ARHGEF1 (Rho guanine nucleotide exchange factor 1), Sus scrofa

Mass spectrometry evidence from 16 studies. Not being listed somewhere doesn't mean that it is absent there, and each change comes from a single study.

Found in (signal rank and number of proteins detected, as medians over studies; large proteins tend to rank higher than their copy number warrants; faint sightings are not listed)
peripheral blood mononuclear cells  rank 340 of 2800 (1 study)
anterior pituitary cells  rank 1200 of 6400 (1 study)
pancreatic ductal organoids  rank 1400 of 8300 (1 study)
endometrium  rank 1200 of 5100 (1 study)
airway leukocytes  rank 1000 of 2400 (1 study)
lung lower lobe  rank 1300 of 3200 (1 study)
lung upper lobe  rank 1300 of 2900 (1 study)
lung  rank 1600 of 4200 (2 studies, 1400 to 1700)
granulosa cells  rank 1600 of 4300 (1 study)
lung  rank 1700 of 4600 (1 study)
IPEC-J2 cells (Sus scrofa with Salmonella enterica)  rank 1200 of 2100 (1 study)
IPEC-J2 cells  rank 1200 of 2000 (1 study)
right atrium  rank 2300 of 5200 (1 study)
right ventricle  rank 2300 of 5000 (1 study)
left atrium  rank 2300 of 5200 (1 study)
pancreas  rank 2700 of 6500 (2 studies, 2600 to 2700)
left ventricle  rank 2300 of 5000 (1 study)
pituitary gland  rank 2700 of 6400 (1 study)
liver  rank 2600 of 5600 (1 study)

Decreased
backfat of Ningxiang barrow pigs; 240 days vs 60 days of age: 1.5-fold (n=3)